Title: ODR4 (Protein odr-4 homolog), Sus scrofa

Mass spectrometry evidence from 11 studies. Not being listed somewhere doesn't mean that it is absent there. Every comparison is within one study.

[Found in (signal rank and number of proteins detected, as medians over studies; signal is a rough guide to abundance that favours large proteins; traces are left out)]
* pancreas [#1100 of 6500 (2 studies, 980 to 1300)]
* anterior pituitary cells [#1300 of 6400 (1 study)]
* skeletal muscle [#1300 of 3000 (1 study)]
* granulosa cells [#1600 of 3100 (1 study)]
* liver [#2700 of 5600 (1 study)]
* pancreatic ductal organoids [#3600 of 8300 (1 study)]
* endometrium [#2800 of 5100 (1 study)]
* longissimus dorsi muscle [#3400 of 5100 (1 study)]
* lung [#3900 of 6100 (1 study)]
* pituitary gland [#4400 of 6400 (1 study)]

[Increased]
* longissimus dorsi muscle of small-body Lijiang pigs | 6 months vs 0 months old, small-body Lijiang pigs | 2-fold (n=3)